Title: FA 38:0

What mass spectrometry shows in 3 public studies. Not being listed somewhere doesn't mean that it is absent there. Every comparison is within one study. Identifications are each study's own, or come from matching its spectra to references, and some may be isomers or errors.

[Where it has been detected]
- fruit (Fragaria x ananassa) [1 study]
- leaf (Lactuca sativa) [1 study]
- feces (Mus musculus) [1 study]
- basal ganglia (Mus musculus) [1 study]
- cerebellum (Mus musculus) [1 study]
- cerebral cortex (Mus musculus) [1 study]
- hippocampus (Mus musculus) [1 study]
- hypothalamus (Mus musculus) [1 study]
- medulla (Mus musculus) [1 study]
- midbrain (Mus musculus) [1 study]
- olfactory bulb (Mus musculus) [1 study]
- pons (Mus musculus) [1 study]
- thalamus (Mus musculus) [1 study]
- leaf (Ocimum basilicum) [1 study]